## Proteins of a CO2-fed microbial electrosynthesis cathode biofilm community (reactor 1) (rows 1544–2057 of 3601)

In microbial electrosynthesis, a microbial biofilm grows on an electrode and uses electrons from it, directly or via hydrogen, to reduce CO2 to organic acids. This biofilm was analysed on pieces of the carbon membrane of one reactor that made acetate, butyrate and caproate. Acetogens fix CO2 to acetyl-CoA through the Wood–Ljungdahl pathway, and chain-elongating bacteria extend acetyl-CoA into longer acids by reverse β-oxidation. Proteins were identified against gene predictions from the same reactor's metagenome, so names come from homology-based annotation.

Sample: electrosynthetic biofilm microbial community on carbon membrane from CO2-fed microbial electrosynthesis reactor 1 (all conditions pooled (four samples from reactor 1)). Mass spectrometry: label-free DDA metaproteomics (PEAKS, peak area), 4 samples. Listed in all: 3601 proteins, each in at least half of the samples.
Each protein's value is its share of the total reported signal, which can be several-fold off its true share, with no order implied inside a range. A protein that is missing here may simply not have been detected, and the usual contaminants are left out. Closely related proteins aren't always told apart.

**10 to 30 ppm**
Gene or accession,Protein
AGIHAKBB_00200,Superoxide dismutase
AGIHAKBB_00561,Serine/threonine-protein kinase PknB
AGIHAKBB_00603,Alkyl hydroperoxide reductase C
AGIHAKBB_00811,K(+)-insensitive pyrophosphate-energized proton pump
AGIHAKBB_00821,Glycerol kinase
AGIHAKBB_01149,hypothetical protein
AGIHAKBB_01330,60 kDa chaperonin 1
AGIHAKBB_01398,Methionine-binding lipoprotein MetQ
AGIHAKBB_01436,hypothetical protein
AGIHAKBB_01463,DNA-directed RNA polymerase subunit alpha
AGIHAKBB_01910,Polyribonucleotide nucleotidyltransferase
AGIHAKBB_02293,ATP synthase subunit beta
AGIHAKBB_02295,ATP synthase subunit alpha
AGIHAKBB_02311,Multifunctional 2-oxoglutarate metabolism enzyme
AGIHAKBB_02435,30S ribosomal protein S1
AGIHAKBB_02548,NADH-quinone oxidoreductase subunit D
AGIHAKBB_02793,O-acetylserine sulfhydrylase
AGIHAKBB_02811,60 kDa chaperonin 1
AGIHAKBB_03001,Succinyl-CoA:acetate CoA-transferase
AGIHAKBB_03473,hypothetical protein
AGIHAKBB_03523,Solute-binding protein
AGIHAKBB_03644,ATP synthase subunit alpha
AGIHAKBB_04359,Bifunctional chorismate mutase/prephenate dehydratase
AGIHAKBB_04407,hypothetical protein
AGIHAKBB_04451,Cadmium-transporting ATPase
AGIHAKBB_04467,2-methoxy-6-polyprenyl-1 4-benzoquinol methylase mitochondrial
AGIHAKBB_04483,Periplasmic dipeptide transport protein
AGIHAKBB_04504,Glutathione transport system permease protein GsiC
AGIHAKBB_04664,hypothetical protein
AGIHAKBB_04761,Deaminated glutathione amidase
AGIHAKBB_04889,Glucose-6-phosphate isomerase
AGIHAKBB_04988,Citrate lyase acyl carrier protein
AGIHAKBB_04992,L(+)-tartrate dehydratase subunit alpha
AGIHAKBB_05087,hypothetical protein
AGIHAKBB_05137,Phosphoglycerate kinase
AGIHAKBB_05253,Na(+)-translocating NADH-quinone reductase subunit F
AGIHAKBB_05286,Dihydrolipoyllysine-residue acetyltransferase component of pyruvate dehydrogenase complex
AGIHAKBB_05389,1-(5-phosphoribosyl)-5-[(5-phosphoribosylamino)methylideneamino] imidazole-4-carboxamide isomerase
AGIHAKBB_05542,Aspartate 1-decarboxylase
AGIHAKBB_05573,Cadmium-transporting ATPase
AGIHAKBB_05746,hypothetical protein
AGIHAKBB_05790,Cyclic dehypoxanthine futalosine synthase
AGIHAKBB_05794,hypothetical protein
AGIHAKBB_06042,50S ribosomal protein L7/L12
AGIHAKBB_06071,Protein translocase subunit SecY
AGIHAKBB_06077,DNA-directed RNA polymerase subunit alpha
AGIHAKBB_06101,2-oxoglutarate oxidoreductase subunit KorA
AGIHAKBB_06126,hypothetical protein
AGIHAKBB_06142,Hydroxylamine reductase
AGIHAKBB_06149,Reverse rubrerythrin-1
AGIHAKBB_06284,Na(+)-translocating NADH-quinone reductase subunit F
AGIHAKBB_06555,putative glycosyltransferase
AGIHAKBB_06568,Aspartate aminotransferase
AGIHAKBB_06569,Imidazolonepropionase
AGIHAKBB_06656,hypothetical protein
AGIHAKBB_06933,Glyceraldehyde-3-phosphate dehydrogenase A
AGIHAKBB_08271,Elongation factor Tu
AGIHAKBB_08739,Argininosuccinate synthase
AGIHAKBB_08802,hypothetical protein
AGIHAKBB_08961,DNA protection during starvation protein
AGIHAKBB_09060,O-acetyl-L-homoserine sulfhydrylase 1
AGIHAKBB_09323,DNA-directed RNA polymerase subunit beta
AGIHAKBB_09351,Rubredoxin-oxygen oxidoreductase
AGIHAKBB_100015,hypothetical protein
AGIHAKBB_100827,hypothetical protein
AGIHAKBB_10113,Triosephosphate isomerase
AGIHAKBB_102025,hypothetical protein
AGIHAKBB_102813,Superoxide dismutase
AGIHAKBB_102858,hypothetical protein
AGIHAKBB_102924,hypothetical protein
AGIHAKBB_103140,hypothetical protein
AGIHAKBB_10369,hypothetical protein
AGIHAKBB_103732,hypothetical protein
AGIHAKBB_103740,TonB-dependent receptor P26
AGIHAKBB_105112,Methyl-accepting chemotaxis protein McpA
AGIHAKBB_105119,hypothetical protein
AGIHAKBB_105139,L-cystine-binding protein FliY
AGIHAKBB_105214,S-ribosylhomocysteine lyase
AGIHAKBB_105251,Methionine-binding lipoprotein MetQ
AGIHAKBB_105342,hypothetical protein
AGIHAKBB_105438,ABC transporter ATP-binding protein NatA
AGIHAKBB_105519,putative xanthine dehydrogenase subunit A
AGIHAKBB_105592,hypothetical protein
AGIHAKBB_105594,hypothetical protein
AGIHAKBB_105749,RNA-binding protein Hfq
AGIHAKBB_106144,Rubrerythrin
AGIHAKBB_106262,Bacterial non-heme ferritin
AGIHAKBB_10659,hypothetical protein
AGIHAKBB_107167,Malate dehydrogenase
AGIHAKBB_107204,Vegetative catalase
AGIHAKBB_107543,Enolase
AGIHAKBB_107839,TonB-dependent receptor SusC
AGIHAKBB_107844,hypothetical protein
AGIHAKBB_107994,Fumarate hydratase class II
AGIHAKBB_108036,putative protein
AGIHAKBB_109098,hypothetical protein
AGIHAKBB_109520,putative lipoprotein YiaD
AGIHAKBB_109604,hypothetical protein
AGIHAKBB_109605,TonB-dependent receptor SusC
AGIHAKBB_109640,hypothetical protein
AGIHAKBB_110184,Inositol 2-dehydrogenase/D-chiro-inositol 3-dehydrogenase
AGIHAKBB_110975,hypothetical protein
AGIHAKBB_111218,Oligopeptide-binding protein SarA
AGIHAKBB_111338,Short-chain-enoyl-CoA hydratase
AGIHAKBB_111544,putative malate:quinone oxidoreductase 1
AGIHAKBB_111576,TonB-dependent receptor P3
AGIHAKBB_112706,Aldehyde oxidoreductase
AGIHAKBB_113277,Cysteine desulfurase SufS
AGIHAKBB_113399,Hydroxyethylthiazole kinase
AGIHAKBB_113469,hypothetical protein
AGIHAKBB_113505,4-hydroxymandelate oxidase
AGIHAKBB_114106,TonB-dependent receptor P3
AGIHAKBB_114148,hypothetical protein
AGIHAKBB_114587,ATP-dependent Clp protease proteolytic subunit
AGIHAKBB_114610,Serine hydroxymethyltransferase
AGIHAKBB_11511,Glyceraldehyde-3-phosphate dehydrogenase
AGIHAKBB_115212,Urocanate hydratase
AGIHAKBB_115229,Elongation factor Tu
AGIHAKBB_115872,hypothetical protein
AGIHAKBB_116389,Endonuclease YhcR
AGIHAKBB_117041,Small heat shock protein IbpA
AGIHAKBB_118028,TonB-dependent receptor P26
AGIHAKBB_118044,hypothetical protein
AGIHAKBB_118374,hypothetical protein
AGIHAKBB_119019,50S ribosomal protein L7/L12
AGIHAKBB_119596,TonB-dependent receptor P26
AGIHAKBB_119602,hypothetical protein
AGIHAKBB_119674,Triosephosphate isomerase
AGIHAKBB_12463,30S ribosomal protein S2
AGIHAKBB_12774,TonB-dependent receptor SusC
AGIHAKBB_13702,Cell division protein FtsZ
AGIHAKBB_14148,60 kDa chaperonin
AGIHAKBB_14501,4-hydroxybenzoyl-CoA reductase subunit gamma
AGIHAKBB_14502,Carbon monoxide dehydrogenase medium chain
AGIHAKBB_14820,hypothetical protein
AGIHAKBB_15304,Argininosuccinate synthase
AGIHAKBB_15399,Hydroxypyruvate reductase
AGIHAKBB_15868,50S ribosomal protein L7/L12
AGIHAKBB_15961,Bacterial non-heme ferritin
AGIHAKBB_16071,hypothetical protein
AGIHAKBB_16109,hypothetical protein
AGIHAKBB_16141,hypothetical protein
AGIHAKBB_16490,50S ribosomal protein L11
AGIHAKBB_16772,TonB-dependent receptor SusC
AGIHAKBB_16958,Stress response protein NhaX
AGIHAKBB_17229,hypothetical protein
AGIHAKBB_17269,Glycerol-3-phosphate dehydrogenase
AGIHAKBB_17337,hypothetical protein
AGIHAKBB_17465,Phosphoribosylformylglycinamidine synthase
AGIHAKBB_17576,3-hydroxy-5-phosphonooxypentane-2 4-dione thiolase
AGIHAKBB_17623,Pyrroline-5-carboxylate reductase
AGIHAKBB_17644,Putative formate dehydrogenase
AGIHAKBB_17740,hypothetical protein
AGIHAKBB_17963,Argininosuccinate synthase
AGIHAKBB_18053,Thiol peroxidase
AGIHAKBB_18451,Protein/nucleic acid deglycase 3
AGIHAKBB_18859,hypothetical protein
AGIHAKBB_19160,Fructose-bisphosphate aldolase
AGIHAKBB_19599,D-tagatose-1 6-bisphosphate aldolase subunit KbaY
AGIHAKBB_19659,Coenzyme A disulfide reductase
AGIHAKBB_19670,5-deoxy-D-ribulose 1-phosphate aldolase
AGIHAKBB_19758,hypothetical protein
AGIHAKBB_19807,Gamma-glutamyl phosphate reductase
AGIHAKBB_19812,Ferredoxin--NADP reductase
AGIHAKBB_19826,3-dehydroquinate dehydratase
AGIHAKBB_19875,hypothetical protein
AGIHAKBB_19889,hypothetical protein
AGIHAKBB_19920,Phenylacetate-coenzyme A ligase
AGIHAKBB_19923,HTH-type transcriptional repressor NanR
AGIHAKBB_19940,hypothetical protein
AGIHAKBB_20048,hypothetical protein
AGIHAKBB_20585,hypothetical protein
AGIHAKBB_20702,Acyl-CoA dehydrogenase short-chain specific
AGIHAKBB_21065,3-hydroxybutyryl-CoA dehydrogenase
AGIHAKBB_21098,Phosphoserine aminotransferase
AGIHAKBB_23003,V-type sodium ATPase subunit K
AGIHAKBB_23085,hypothetical protein
AGIHAKBB_23146,hypothetical protein
AGIHAKBB_23179,hypothetical protein
AGIHAKBB_23194,Adenylosuccinate lyase
AGIHAKBB_23213,Transcriptional repressor SmtB
AGIHAKBB_23233,hypothetical protein
AGIHAKBB_23284,hypothetical protein
AGIHAKBB_23307,hypothetical protein
AGIHAKBB_23341,Putative thiamine pyrophosphate-containing protein YdaP
AGIHAKBB_23354,50S ribosomal protein L1
AGIHAKBB_23404,hypothetical protein
AGIHAKBB_23470,Tyrosine-protein phosphatase
AGIHAKBB_23492,hypothetical protein
AGIHAKBB_23500,hypothetical protein
AGIHAKBB_23503,hypothetical protein
AGIHAKBB_23610,hypothetical protein
AGIHAKBB_23636,30S ribosomal protein S9
AGIHAKBB_23680,hypothetical protein
AGIHAKBB_23752,2-amino-4 5-dihydroxy-6-oxo-7-(phosphonooxy)heptanoate synthase
AGIHAKBB_23839,hypothetical protein
AGIHAKBB_23889,hypothetical protein
AGIHAKBB_23903,hypothetical protein
AGIHAKBB_23965,Inosine-5'-monophosphate dehydrogenase
AGIHAKBB_23987,Exodeoxyribonuclease
AGIHAKBB_24043,Iron-sulfur cluster assembly scaffold protein IscU
AGIHAKBB_24082,Protease HtpX
AGIHAKBB_24104,hypothetical protein
AGIHAKBB_24113,Inosine-5'-monophosphate dehydrogenase
AGIHAKBB_24127,ATP phosphoribosyltransferase
AGIHAKBB_24167,hypothetical protein
AGIHAKBB_24197,Phosphoribosylformylglycinamidine synthase subunit PurS
AGIHAKBB_24227,Acetyl-CoA acetyltransferase
AGIHAKBB_24294,Deoxyribose-phosphate aldolase 1
AGIHAKBB_24618,2-oxoglutarate oxidoreductase subunit KorB
AGIHAKBB_25274,Glutaconyl-CoA decarboxylase subunit alpha
AGIHAKBB_25457,2-iminobutanoate/2-iminopropanoate deaminase
AGIHAKBB_25525,Polyribonucleotide nucleotidyltransferase
AGIHAKBB_25686,hypothetical protein
AGIHAKBB_25708,hypothetical protein
AGIHAKBB_25709,hypothetical protein
AGIHAKBB_25792,hypothetical protein
AGIHAKBB_26097,Fused isobutyryl-CoA mutase
AGIHAKBB_28050,hypothetical protein
AGIHAKBB_28053,Ribitol-5-phosphate cytidylyltransferase
AGIHAKBB_28064,Protein RecA
AGIHAKBB_28067,Serine hydroxymethyltransferase
AGIHAKBB_28072,Phosphoribosylformylglycinamidine synthase subunit PurL
AGIHAKBB_28130,5-hydroxybenzimidazole synthase
AGIHAKBB_28145,NAD(P)H-quinone oxidoreductase subunit I chloroplastic
AGIHAKBB_28155,Putative binding protein
AGIHAKBB_28202,putative oxidoreductase YjmC
AGIHAKBB_28232,hypothetical protein
AGIHAKBB_28258,hypothetical protein
AGIHAKBB_28259,hypothetical protein
AGIHAKBB_28353,hypothetical protein
AGIHAKBB_28435,Triosephosphate isomerase
AGIHAKBB_28458,hypothetical protein
AGIHAKBB_28469,Inosine-5'-monophosphate dehydrogenase
AGIHAKBB_28513,V-type proton ATPase subunit E
AGIHAKBB_28515,V-type ATP synthase subunit F
AGIHAKBB_28580,Protein translocase subunit SecDF
AGIHAKBB_29135,Galactokinase
AGIHAKBB_29192,Inosose dehydratase
AGIHAKBB_29194,Inositol 2-dehydrogenase/D-chiro-inositol 3-dehydrogenase
AGIHAKBB_29205,Inositol 2-dehydrogenase/D-chiro-inositol 3-dehydrogenase
AGIHAKBB_30521,50S ribosomal protein L2
AGIHAKBB_31249,Oligosaccharides import ATP-binding protein MsmX
AGIHAKBB_31433,ABC transporter periplasmic-binding protein YtfQ
AGIHAKBB_31532,hypothetical protein
AGIHAKBB_31608,hypothetical protein
AGIHAKBB_31700,hypothetical protein
AGIHAKBB_33383,hypothetical protein
AGIHAKBB_34446,hypothetical protein
AGIHAKBB_35802,N-acetylgalactosamine-6-O-sulfatase
AGIHAKBB_36239,hypothetical protein
AGIHAKBB_36410,hypothetical protein
AGIHAKBB_36643,hypothetical protein
AGIHAKBB_37050,Phosphocarrier protein HPr
AGIHAKBB_37093,Signal peptidase I S
AGIHAKBB_37156,Ribose-5-P isomerase B
AGIHAKBB_37223,hypothetical protein
AGIHAKBB_37577,Purine nucleoside phosphoramidase
AGIHAKBB_37687,Iron hydrogenase 1
AGIHAKBB_37690,NADP-reducing hydrogenase subunit HndC
AGIHAKBB_37691,NADP-reducing hydrogenase subunit HndA
AGIHAKBB_39544,Phosphoserine aminotransferase
AGIHAKBB_39550,hypothetical protein
AGIHAKBB_39638,Cytosol non-specific dipeptidase
AGIHAKBB_39649,hypothetical protein
AGIHAKBB_39703,Bacterial non-heme ferritin
AGIHAKBB_39890,3-keto-5-aminohexanoate cleavage enzyme
AGIHAKBB_39990,hypothetical protein
AGIHAKBB_40406,hypothetical protein
AGIHAKBB_40563,Dipeptidyl aminopeptidase BI
AGIHAKBB_40849,hypothetical protein
AGIHAKBB_40986,hypothetical protein
AGIHAKBB_40987,hypothetical protein
AGIHAKBB_41251,Protein translocase subunit SecD
AGIHAKBB_41281,hypothetical protein
AGIHAKBB_41351,Cytochrome bd ubiquinol oxidase subunit 1
AGIHAKBB_41501,Sensory transduction protein regX3
AGIHAKBB_41587,V-type sodium ATPase catalytic subunit A
AGIHAKBB_41626,hypothetical protein
AGIHAKBB_41717,Enolase
AGIHAKBB_41813,hypothetical protein
AGIHAKBB_42443,Bifunctional protein FolD protein
AGIHAKBB_42444,Methenyltetrahydrofolate cyclohydrolase
AGIHAKBB_44639,hypothetical protein
AGIHAKBB_45000,Superoxide dismutase
AGIHAKBB_45535,Phosphoenolpyruvate carboxykinase
AGIHAKBB_45658,Oligopeptide-binding protein SarA
AGIHAKBB_46568,hypothetical protein
AGIHAKBB_46981,hypothetical protein
AGIHAKBB_47047,High-affinity proline transporter PutP
AGIHAKBB_47657,hypothetical protein
AGIHAKBB_47658,TonB-dependent receptor P26
AGIHAKBB_48154,hypothetical protein
AGIHAKBB_48156,hypothetical protein
AGIHAKBB_48157,hypothetical protein
AGIHAKBB_48531,Lactose-binding protein
AGIHAKBB_48631,Glutamate formimidoyltransferase
AGIHAKBB_49110,Carboxynorspermidine synthase
AGIHAKBB_49552,hypothetical protein
AGIHAKBB_50257,Polyribonucleotide nucleotidyltransferase
AGIHAKBB_50733,hypothetical protein
AGIHAKBB_51091,putative oxidoreductase UxuB
AGIHAKBB_51126,2 3-bisphosphoglycerate-dependent phosphoglycerate mutase
AGIHAKBB_53339,Protein RecA
AGIHAKBB_53491,hypothetical protein
AGIHAKBB_54288,Pyruvate synthase subunit PorA
AGIHAKBB_54291,hypothetical protein
AGIHAKBB_54398,Proline racemase
AGIHAKBB_54441,hypothetical protein
AGIHAKBB_56620,TonB-dependent receptor P39
AGIHAKBB_57861,Elongation factor Ts
AGIHAKBB_57917,Phosphoenolpyruvate carboxykinase (ATP)
AGIHAKBB_57961,Inositol 2-dehydrogenase/D-chiro-inositol 3-dehydrogenase
AGIHAKBB_57969,hypothetical protein
AGIHAKBB_58866,Branched-chain-amino-acid aminotransferase
AGIHAKBB_59018,hypothetical protein
AGIHAKBB_59216,Phosphoenolpyruvate carboxykinase (ATP)
AGIHAKBB_59567,TonB-dependent receptor P3
AGIHAKBB_59650,hypothetical protein
AGIHAKBB_59691,50S ribosomal protein L11
AGIHAKBB_60867,hypothetical protein
AGIHAKBB_61044,NAD(P) transhydrogenase subunit alpha part 1
AGIHAKBB_61903,2-aminoadipate transaminase
AGIHAKBB_62458,Acetyl-CoA acetyltransferase
AGIHAKBB_62636,Glycerol kinase
AGIHAKBB_62661,Peptidoglycan-associated lipoprotein
AGIHAKBB_62690,2-oxoisovalerate dehydrogenase subunit beta
AGIHAKBB_63012,2 3-dimethylmalate dehydratase small subunit
AGIHAKBB_63018,Cytidylate kinase
AGIHAKBB_63155,hypothetical protein
AGIHAKBB_63189,hypothetical protein
AGIHAKBB_63190,hypothetical protein
AGIHAKBB_63220,Amidophosphoribosyltransferase
AGIHAKBB_63226,ATP-dependent protease ATPase subunit ClpY
AGIHAKBB_63246,Translation initiation factor IF-2
AGIHAKBB_63276,Copper-exporting P-type ATPase
AGIHAKBB_63295,hypothetical protein
AGIHAKBB_63307,V-type proton ATPase subunit E
AGIHAKBB_63407,hypothetical protein
AGIHAKBB_63533,hypothetical protein
AGIHAKBB_63540,50S ribosomal protein L20
AGIHAKBB_63640,2-iminobutanoate/2-iminopropanoate deaminase
AGIHAKBB_63675,Oleate hydratase
AGIHAKBB_63735,Iron-sulfur cluster carrier protein
AGIHAKBB_64110,Valine--tRNA ligase
AGIHAKBB_64178,hypothetical protein
AGIHAKBB_64316,NADPH-flavin oxidoreductase
AGIHAKBB_64354,hypothetical protein
AGIHAKBB_64411,4-hydroxy-tetrahydrodipicolinate reductase
AGIHAKBB_64447,Serine--tRNA ligase
AGIHAKBB_64454,Flavodoxin
AGIHAKBB_64457,Periplasmic nitrate reductase
AGIHAKBB_64458,NADP-reducing hydrogenase subunit HndC
AGIHAKBB_64465,hypothetical protein
AGIHAKBB_64484,hypothetical protein
AGIHAKBB_64569,Propanediol utilization protein PduU
AGIHAKBB_64707,putative protein
AGIHAKBB_64712,Aspartate--tRNA ligase
AGIHAKBB_64726,Adenine phosphoribosyltransferase
AGIHAKBB_64744,Penicillin-binding protein 1F
AGIHAKBB_64808,Septum site-determining protein MinD
AGIHAKBB_64933,hypothetical protein
AGIHAKBB_64936,hypothetical protein
AGIHAKBB_65025,UDP-glucose 4-epimerase
AGIHAKBB_65043,Glucose-1-phosphate thymidylyltransferase 1
AGIHAKBB_65061,Carbamoyl-phosphate synthase large chain
AGIHAKBB_65168,Coenzyme A biosynthesis bifunctional protein CoaBC
AGIHAKBB_65227,50S ribosomal protein L17
AGIHAKBB_65255,50S ribosomal protein L23
AGIHAKBB_65257,50S ribosomal protein L3
AGIHAKBB_65396,Arginine--tRNA ligase
AGIHAKBB_65430,Acid shock protein
AGIHAKBB_65459,Fructose-6-phosphate aldolase 1
AGIHAKBB_65569,hypothetical protein
AGIHAKBB_65583,hypothetical protein
AGIHAKBB_65625,Oxidoreductase UcpA
AGIHAKBB_65684,PTS system glucitol/sorbitol-specific EIIA component
AGIHAKBB_65689,Glycerol-1-phosphate dehydrogenase
AGIHAKBB_65874,Membrane protein insertase YidC
AGIHAKBB_66562,Succinate--CoA ligase
AGIHAKBB_66674,hypothetical protein
AGIHAKBB_66884,Putative acetolactate synthase small subunit
AGIHAKBB_66915,hypothetical protein
AGIHAKBB_66939,hypothetical protein
AGIHAKBB_66973,Meso-diaminopimelate D-dehydrogenase
AGIHAKBB_67235,hypothetical protein
AGIHAKBB_67255,hypothetical protein
AGIHAKBB_67404,Calcium-transporting ATPase 1
AGIHAKBB_67438,Bifunctional homocysteine S-methyltransferase/5 10-methylenetetrahydrofolate reductase
AGIHAKBB_67487,hypothetical protein
AGIHAKBB_67629,Butyrate kinase 2
AGIHAKBB_67637,Dihydroxy-acid dehydratase
AGIHAKBB_67682,hypothetical protein
AGIHAKBB_67779,hypothetical protein
AGIHAKBB_67789,Methionine--tRNA ligase
AGIHAKBB_67842,2-oxoglutarate oxidoreductase subunit KorA
AGIHAKBB_67843,hypothetical protein
AGIHAKBB_67844,NADH-dependent phenylglyoxylate dehydrogenase subunit gamma
AGIHAKBB_67878,Putative signal peptide peptidase SppA
AGIHAKBB_68034,NADH:quinone reductase
AGIHAKBB_68039,Negative regulator of genetic competence ClpC/MecB
AGIHAKBB_68085,DNA-directed RNA polymerase subunit beta
AGIHAKBB_68089,30S ribosomal protein S7
AGIHAKBB_68093,50S ribosomal protein L3
AGIHAKBB_68095,50S ribosomal protein L23
AGIHAKBB_68118,30S ribosomal protein S13
AGIHAKBB_68138,Acetylornithine aminotransferase
AGIHAKBB_68161,GTP-sensing transcriptional pleiotropic repressor CodY
AGIHAKBB_68481,Uroporphyrinogen decarboxylase
AGIHAKBB_68573,ABC transporter glutamine-binding protein GlnH
AGIHAKBB_68685,Propanediol utilization protein PduA
AGIHAKBB_68727,hypothetical protein
AGIHAKBB_68824,hypothetical protein
AGIHAKBB_68903,Bifunctional purine biosynthesis protein PurH
AGIHAKBB_68940,2-oxoglutarate oxidoreductase subunit KorB
AGIHAKBB_69012,hypothetical protein
AGIHAKBB_69167,Quinone-reactive Ni/Fe-hydrogenase B-type cytochrome subunit
AGIHAKBB_69290,hypothetical protein
AGIHAKBB_69337,3-oxoacyl-[acyl-carrier-protein] reductase
AGIHAKBB_69340,3-oxoacyl-[acyl-carrier-protein] synthase 2
AGIHAKBB_69374,ATP-dependent protease subunit ClpQ
AGIHAKBB_69376,GTP-sensing transcriptional pleiotropic repressor CodY
AGIHAKBB_69380,hypothetical protein
AGIHAKBB_69419,Ribosome-recycling factor
AGIHAKBB_69438,30S ribosomal protein S15
AGIHAKBB_69457,Cytoskeleton protein RodZ
AGIHAKBB_69538,Homoserine dehydrogenase
AGIHAKBB_69553,Sodium/proline symporter
AGIHAKBB_69564,60 kDa chaperonin
AGIHAKBB_69591,Glycine--tRNA ligase beta subunit
AGIHAKBB_69693,Alanine--tRNA ligase
AGIHAKBB_69753,2-oxoglutarate oxidoreductase subunit KorB
AGIHAKBB_69817,Bifunctional protein PyrR
AGIHAKBB_69826,Septum site-determining protein DivIVA
AGIHAKBB_69841,Corrinoid adenosyltransferase
AGIHAKBB_69844,Ureidoglycolate lyase
AGIHAKBB_69847,Putrescine aminotransferase
AGIHAKBB_69854,Chaperone protein HtpG
AGIHAKBB_69897,hypothetical protein
AGIHAKBB_69916,Anthranilate synthase component 1
AGIHAKBB_69926,Caffeyl-CoA reductase-Etf complex subunit CarD
AGIHAKBB_69952,Molybdopterin adenylyltransferase
AGIHAKBB_71496,hypothetical protein
AGIHAKBB_71951,Dipeptidyl carboxypeptidase
AGIHAKBB_72012,putative lipoprotein YiaD
AGIHAKBB_72060,Glucokinase
AGIHAKBB_72559,Glutamine synthetase
AGIHAKBB_72730,Elongation factor Tu
AGIHAKBB_72818,Fructose-bisphosphate aldolase
AGIHAKBB_74453,60 kDa chaperonin
AGIHAKBB_74587,hypothetical protein
AGIHAKBB_75483,TonB-dependent receptor P3
AGIHAKBB_75646,Manganese-dependent inorganic pyrophosphatase
AGIHAKBB_77711,30S ribosomal protein S13
AGIHAKBB_77810,hypothetical protein
AGIHAKBB_78001,Aspartate aminotransferase
AGIHAKBB_78438,30S ribosomal protein S13
AGIHAKBB_78763,Fructose-bisphosphate aldolase
AGIHAKBB_79185,Chaperone protein DnaK
AGIHAKBB_79254,hypothetical protein
AGIHAKBB_79262,Aldehyde-alcohol dehydrogenase
AGIHAKBB_80540,hypothetical protein
AGIHAKBB_81422,L-fucose isomerase
AGIHAKBB_82643,4-hydroxy-3-methylbut-2-enyl diphosphate reductase
AGIHAKBB_82650,putative spore protein YtfJ
AGIHAKBB_83131,hypothetical protein
AGIHAKBB_83748,hypothetical protein
AGIHAKBB_84066,Protein translocase subunit SecY
AGIHAKBB_84812,DNA-binding protein HU
AGIHAKBB_84944,hypothetical protein
AGIHAKBB_85763,Pyruvate:ferredoxin oxidoreductase
AGIHAKBB_87389,Quinone reductase
AGIHAKBB_88074,ATP-dependent Clp protease proteolytic subunit
AGIHAKBB_88151,Tryptophanase 1
AGIHAKBB_89270,Glutathione-binding protein GsiB
AGIHAKBB_89290,Putative aminoacrylate peracid reductase RutC
AGIHAKBB_89343,Fructose-bisphosphate aldolase
AGIHAKBB_90277,HTH-type transcriptional regulator MurR
AGIHAKBB_90872,hypothetical protein
AGIHAKBB_92286,hypothetical protein
AGIHAKBB_92287,Starch-binding protein SusD
AGIHAKBB_92522,Soluble hydrogenase 42 kDa subunit
AGIHAKBB_92940,L-rhamnose isomerase
AGIHAKBB_93189,Acetate CoA-transferase subunit alpha
AGIHAKBB_93741,hypothetical protein
AGIHAKBB_93913,hypothetical protein
AGIHAKBB_95421,DNA-binding protein HU
AGIHAKBB_96367,hypothetical protein
AGIHAKBB_96462,hypothetical protein
AGIHAKBB_97136,Molybdenum-pterin-binding protein 2
AGIHAKBB_97441,hypothetical protein
AGIHAKBB_97719,Elongation factor Tu
AGIHAKBB_97758,Protein translocase subunit SecY
AGIHAKBB_98322,Fumarate reductase iron-sulfur subunit
AGIHAKBB_98981,Isocitrate dehydrogenase
AGIHAKBB_99045,hypothetical protein
AGIHAKBB_99259,hypothetical protein

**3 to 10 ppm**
Id,Name
AGIHAKBB_02789,hypothetical protein
AGIHAKBB_05139,2 3-bisphosphoglycerate-independent phosphoglycerate mutase
AGIHAKBB_05455,hypothetical protein
AGIHAKBB_09314,Elongation factor Tu
AGIHAKBB_23446,hypothetical protein
AGIHAKBB_24242,Acetyl-coenzyme A synthetase
AGIHAKBB_25267,Glutaconate CoA-transferase subunit A
AGIHAKBB_30678,hypothetical protein
AGIHAKBB_51426,O-acetyl-L-homoserine sulfhydrylase
AGIHAKBB_63260,hypothetical protein
AGIHAKBB_63378,Isatin hydrolase
AGIHAKBB_64047,Ribosomal silencing factor RsfS
AGIHAKBB_64056,Amino-acid carrier protein AlsT
AGIHAKBB_64806,hypothetical protein
AGIHAKBB_65221,30S ribosomal protein S9
AGIHAKBB_66869,Fructose-bisphosphate aldolase class 1
AGIHAKBB_77851,Lactoylglutathione lyase